== CD630_09940 (Serine-pyruvate aminotransferase), Clostridioides difficile ==

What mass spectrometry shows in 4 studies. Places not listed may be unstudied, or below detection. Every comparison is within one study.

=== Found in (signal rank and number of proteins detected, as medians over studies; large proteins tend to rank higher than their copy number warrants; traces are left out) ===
- cultured cells; #360 of 1600 (3 studies, 240 to 760)
- cultured cells (Clostridioides difficile with Agathobacter rectalis); #1000 of 1700 (1 study)

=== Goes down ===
- Clostridioides difficile 630 grown anaerobically in mGAM medium; co-culture with Agathobacter rectalis vs mono-culture: 1.6-fold (n=4)
- spores of Clostridioides difficile 630 vs vegetative cells of Clostridioides difficile 630 grown in culture; spores vs vegetative cells: 4.1-fold (n=3)